Title: ABC-type transport system, multidrug-family ATP-binding/permease (CD630_22110) in Clostridioides difficile

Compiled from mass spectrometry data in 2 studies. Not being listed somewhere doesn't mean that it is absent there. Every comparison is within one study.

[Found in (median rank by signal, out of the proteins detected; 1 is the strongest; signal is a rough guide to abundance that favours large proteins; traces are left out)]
cultured cells (Clostridioides difficile with Agathobacter rectalis) [#490 of 1700 (1 study)]
cultured cells [#570 of 1900 (1 study)]

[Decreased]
spores vs vegetative cells, in spores of Clostridioides difficile 630 vs vegetative cells of Clostridioides difficile 630 grown in culture: 24× (n=3)